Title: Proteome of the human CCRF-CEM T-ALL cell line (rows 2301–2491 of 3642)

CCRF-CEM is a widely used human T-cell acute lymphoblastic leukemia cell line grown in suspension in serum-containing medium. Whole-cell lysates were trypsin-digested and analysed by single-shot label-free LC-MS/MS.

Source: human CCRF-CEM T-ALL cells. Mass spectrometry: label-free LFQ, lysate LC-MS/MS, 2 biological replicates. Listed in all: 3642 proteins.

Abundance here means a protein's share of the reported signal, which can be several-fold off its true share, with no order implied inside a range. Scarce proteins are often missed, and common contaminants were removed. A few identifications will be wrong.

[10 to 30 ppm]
Gene,Accession,Protein name
AAR2,Q9Y312,Protein AAR2 homolog
ABCF3,Q9NUQ8,ATP-binding cassette sub-family F member 3
ACBD7,Q8N6N7,Acyl-CoA-binding domain-containing protein 7
ACOX1,Q15067,Peroxisomal acyl-coenzyme A oxidase 1
ACSS1,Q9NUB1,"Acetyl-coenzyme A synthetase 2-like, mitochondrial"
ACYP1,P07311,Acylphosphatase-1
AK6,Q9Y3D8,Adenylate kinase isoenzyme 6
ANAPC7,Q9UJX3,Anaphase-promoting complex subunit 7
AP1S1,P61966,AP-1 complex subunit sigma-1A
AP2S1,P53680,AP-2 complex subunit sigma
ARFGAP2,Q8N6H7,ADP-ribosylation factor GTPase-activating protein 2
ARFGEF1,Q9Y6D6,Brefeldin A-inhibited guanine nucleotide-exchange protein 1
ARHGAP30/ARHGAP32/ARHGAP31,Q7Z6I6,Rho GTPase-activating protein 30
ARL3,P36405,ADP-ribosylation factor-like protein 3
ASCC3,Q8N3C0,Activating signal cointegrator 1 complex subunit 3
ASRGL1,Q7L266,Isoaspartyl peptidase/L-asparaginase
ATP13A1,Q9HD20,Endoplasmic reticulum transmembrane helix translocase
ATP6V1H,Q9UI12,V-type proton ATPase subunit H
AURKB,Q96GD4,Aurora kinase B
BMS1,Q14692,Ribosome biogenesis protein BMS1 homolog
BRD2,P25440,Bromodomain-containing protein 2
CA8,P35219,Carbonic anhydrase-related protein
CARMIL2,Q6F5E8,"Capping protein, Arp2/3 and myosin-I linker protein 2"
CCNA2,P20248,Cyclin-A2
CCNK,O75909,Cyclin-K
CFDP1,Q9UEE9,Craniofacial development protein 1
CHCHD4,Q8N4Q1,Mitochondrial intermembrane space import and assembly protein 40
CHD1,O14646,Chromodomain-helicase-DNA-binding protein 1
CLPTM1,O96005,Putative lipid scramblase CLPTM1
CNOT2,Q9NZN8,CCR4-NOT transcription complex subunit 2
COMMD8,Q9NX08,COMM domain-containing protein 8
CRK,P46108,Adapter molecule crk
DAD1,P61803,Dolichyl-diphosphooligosaccharide--protein glycosyltransferase subunit DAD1
DCTN3,O75935,Dynactin subunit 3
DDI2/DDI1,Q5TDH0,Protein DDI1 homolog 2
DDX56,Q9NY93,Probable ATP-dependent RNA helicase DDX56
DNTTIP2,Q5QJE6,Deoxynucleotidyltransferase terminal-interacting protein 2
DTX3L,Q8TDB6,E3 ubiquitin-protein ligase DTX3L
DYNLT1,P63172,Dynein light chain Tctex-type 1
EFL1,Q7Z2Z2,Elongation factor-like GTPase 1
EHMT2,Q96KQ7,Histone-lysine N-methyltransferase EHMT2
EIF1AD,Q8N9N8,Probable RNA-binding protein EIF1AD
ELOVL4,Q9GZR5,Very long chain fatty acid elongase 4
EXOC4,Q96A65,Exocyst complex component 4
EXOC5,O00471,Exocyst complex component 5
FAM98A,Q8NCA5,Protein FAM98A
FKBP11,Q9NYL4,Peptidyl-prolyl cis-trans isomerase FKBP11
FNBP1,Q96RU3,Formin-binding protein 1
GABPB1,Q06547,GA-binding protein subunit beta-1
GBF1,Q92538,Golgi-specific brefeldin A-resistance guanine nucleotide exchange factor 1
GINS1,Q14691,DNA replication complex GINS protein PSF1
GINS4,Q9BRT9,DNA replication complex GINS protein SLD5
GIT2,Q14161,ARF GTPase-activating protein GIT2
GLMN,Q92990,Glomulin
GPKOW,Q92917,G-patch domain and KOW motifs-containing protein
GRN,P28799,Progranulin
GSDMD,P57764,Gasdermin-D
HGS,O14964,Hepatocyte growth factor-regulated tyrosine kinase substrate
HIKESHI,Q53FT3,Protein Hikeshi
HLTF,Q14527,Helicase-like transcription factor
HMBS,P08397,Porphobilinogen deaminase
HPF1,Q9NWY4,Histone PARylation factor 1
IGFBP2,P18065,Insulin-like growth factor-binding protein 2
IKZF2/IKZF4,Q9UKS7,Zinc finger protein Helios
INCENP,Q9NQS7,Inner centromere protein
INTS9,Q9NV88,Integrator complex subunit 9
IPO11,Q9UI26,Importin-11
IVNS1ABP,Q9Y6Y0,Influenza virus NS1A-binding protein
KAT7,O95251,Histone acetyltransferase KAT7
KEAP1,Q14145,Kelch-like ECH-associated protein 1
LARP7,Q4G0J3,La-related protein 7
LARS2,Q15031,"Leucine--tRNA ligase, mitochondrial"
LIN7C/LIN7A/LIN7B,Q9NUP9,Protein lin-7 homolog C
LSM1,O15116,U6 snRNA-associated Sm-like protein LSm1
LSM14B,Q9BX40,Protein LSM14 homolog B
MAP2K6,P52564,Dual specificity mitogen-activated protein kinase kinase 6
MAP4K4,O95819,Mitogen-activated protein kinase kinase kinase kinase 4
MAPKAPK3/TSSK3/PRKY/…,Q16644,MAP kinase-activated protein kinase 3
MAVS,Q7Z434,Mitochondrial antiviral-signaling protein
MBD3,O95983,Methyl-CpG-binding domain protein 3
MCRIP1,C9JLW8,Mapk-regulated corepressor-interacting protein 1
MFF,Q9GZY8,Mitochondrial fission factor
MMUT,P22033,"Methylmalonyl-CoA mutase, mitochondrial"
MOB3A,Q96BX8,MOB kinase activator 3A
MPG,P29372,DNA-3-methyladenine glycosylase
MPI,P34949,Mannose-6-phosphate isomerase
MRPL13,Q9BYD1,Large ribosomal subunit protein uL13m
MRPL14,Q6P1L8,Large ribosomal subunit protein uL14m
MRPL43,Q8N983,Large ribosomal subunit protein mL43
MRPL49,Q13405,Large ribosomal subunit protein mL49
MRPS2,Q9Y399,Small ribosomal subunit protein uS2m
MRPS35,P82673,Small ribosomal subunit protein mS35
MT-ATP6,P00846,ATP synthase F(0) complex subunit a
MTF2,Q9Y483,Metal-response element-binding transcription factor 2
MYD88,Q99836,Myeloid differentiation primary response protein MyD88
MYEF2,Q9P2K5,Myelin expression factor 2
NAA25,Q14CX7,"N-alpha-acetyltransferase 25, NatB auxiliary subunit"
NANP,Q8TBE9,N-acylneuraminate-9-phosphatase
NCBP3,Q53F19,Nuclear cap-binding protein subunit 3
NDUFB8,O95169,"NADH dehydrogenase [ubiquinone] 1 beta subcomplex subunit 8, mitochondrial"
NFYC,Q13952,Nuclear transcription factor Y subunit gamma
NIPSNAP2,O75323,Protein NipSnap homolog 2
NLN,Q9BYT8,"Neurolysin, mitochondrial"
NOP14,P78316,Nucleolar protein 14
NPC2,P61916,NPC intracellular cholesterol transporter 2
NPTN,Q9Y639,Neuroplastin
NR3C1,P04150,Glucocorticoid receptor
NUBP1/ADGB,P53384,Cytosolic Fe-S cluster assembly factor NUBP1
OAS3,Q9Y6K5,2'-5'-oligoadenylate synthase 3
OCIAD1,Q9NX40,OCIA domain-containing protein 1
OGA,O60502,Protein O-GlcNAcase
PAAF1,Q9BRP4,Proteasomal ATPase-associated factor 1
PARVG,Q9HBI0,Gamma-parvin
PDXK,O00764,Pyridoxal kinase
PDXP,Q96GD0,Chronophin
PECAM1,P16284,Platelet endothelial cell adhesion molecule
PELO,Q9BRX2,Protein pelota homolog
PGM2L1,Q6PCE3,"Glucose 1,6-bisphosphate synthase"
PHAX,Q9H814,Phosphorylated adapter RNA export protein
PHF14,O94880,PHD finger protein 14
PIN4,Q9Y237,Peptidyl-prolyl cis-trans isomerase NIMA-interacting 4
PLS1,Q14651,Plastin-1
PMVK,Q15126,Phosphomevalonate kinase
PNPO,Q9NVS9,Pyridoxine-5'-phosphate oxidase
POLA2,Q14181,DNA polymerase alpha subunit B
POLR2K,P53803,"DNA-directed RNA polymerases I, II, and III subunit RPABC4"
POU2F1/POU2F2/POU2F3,P14859,"POU domain, class 2, transcription factor 1"
PPP1R18,Q6NYC8,Phostensin
PRKCA/PRKCG,P17252,Protein kinase C alpha type
PTGES2,Q9H7Z7,Prostaglandin E synthase 2
PTK2B,Q14289,Protein-tyrosine kinase 2-beta
PURA,Q00577,Transcriptional activator protein Pur-alpha
PUS1,Q9Y606,Pseudouridylate synthase 1 homolog
PUS7,Q96PZ0,Pseudouridylate synthase 7 homolog
PYCARD,Q9ULZ3,Apoptosis-associated speck-like protein containing a CARD
PYGL,P06737,"Glycogen phosphorylase, liver form"
QTRT1,Q9BXR0,Queuine tRNA-ribosyltransferase catalytic subunit 1
QTRT2,Q9H974,Queuine tRNA-ribosyltransferase accessory subunit 2
RAB1A,P62820,Ras-related protein Rab-1A
RAB35,Q15286,Ras-related protein Rab-35
RALB,P11234,Ras-related protein Ral-B
RAP2B/RAP2A,P61225,Ras-related protein Rap-2b
RBBP5,Q15291,Retinoblastoma-binding protein 5
RER1,O15258,Protein RER1
RIMOC1,A6NDU8,RAB7A-interacting MON1-CCZ1 complex subunit 1
RPRD1A,Q96P16,Regulation of nuclear pre-mRNA domain-containing protein 1A
RSBN1,Q5VWQ0,Lysine-specific demethylase 9
RSF1,Q96T23,Remodeling and spacing factor 1
RSRC2,Q7L4I2,Arginine/serine-rich coiled-coil protein 2
SAMSN1/SASH1,Q9NSI8,SAM domain-containing protein SAMSN-1
SAP30BP,Q9UHR5,SAP30-binding protein
SEC24A,O95486,Protein transport protein Sec24A
SKIC3,Q6PGP7,Superkiller complex protein 3
SLC25A4,P12235,ADP/ATP translocase 1
SLC43A3,Q8NBI5,Equilibrative nucleobase transporter 1
SLFN5/SLFN12/SLFN13/…,Q08AF3,Schlafen family member 5
SOD2,P04179,"Superoxide dismutase [Mn], mitochondrial"
SORT1,Q99523,Sortilin
SPTLC1,O15269,Serine palmitoyltransferase 1
SRA1,Q9HD15,Steroid receptor RNA activator 1
SRPK2,P78362,SRSF protein kinase 2
SSU72,Q9NP77,RNA polymerase II subunit A C-terminal domain phosphatase SSU72
STAMBP,O95630,STAM-binding protein
STK24,Q9Y6E0,Serine/threonine-protein kinase 24
STK38,Q15208,Serine/threonine-protein kinase 38
STRN,O43815,Striatin
SUGP2,Q8IX01,SURP and G-patch domain-containing protein 2
SUN2,Q9UH99,SUN domain-containing protein 2
TBC1D15,Q8TC07,TBC1 domain family member 15
TBC1D5,Q92609,TBC1 domain family member 5
TCF25,Q9BQ70,Ribosome quality control complex subunit TCF25
TERF2,Q15554,Telomeric repeat-binding factor 2
TEX10,Q9NXF1,Testis-expressed protein 10
TFCP2,Q12800,Alpha-globin transcription factor CP2
THOC7,Q6I9Y2,THO complex subunit 7
TMEM165,Q9HC07,Putative divalent cation/proton antiporter TMEM165
TPRKB,Q9Y3C4,EKC/KEOPS complex subunit TPRKB
TRMT61A,Q96FX7,tRNA (adenine(58)-N(1))-methyltransferase catalytic subunit TRMT61A
TTC9C,Q8N5M4,Tetratricopeptide repeat protein 9C
TUBGCP3,Q96CW5,Gamma-tubulin complex component 3
TXN2,Q99757,"Thioredoxin, mitochondrial"
UBFD1,O14562,Ubiquitin domain-containing protein UBFD1
UBXN4,Q92575,UBX domain-containing protein 4
USP15,Q9Y4E8,Ubiquitin carboxyl-terminal hydrolase 15
UTP15,Q8TED0,U3 small nucleolar RNA-associated protein 15 homolog
UTP4,Q969X6,U3 small nucleolar RNA-associated protein 4 homolog
VPS33A,Q96AX1,Vacuolar protein sorting-associated protein 33A
WDR4,P57081,tRNA (guanine-N(7)-)-methyltransferase non-catalytic subunit WDR4
YTHDC1,Q96MU7,YTH domain-containing protein 1
ZNF512,Q96ME7,Zinc finger protein 512
ZYX,Q15942,Zyxin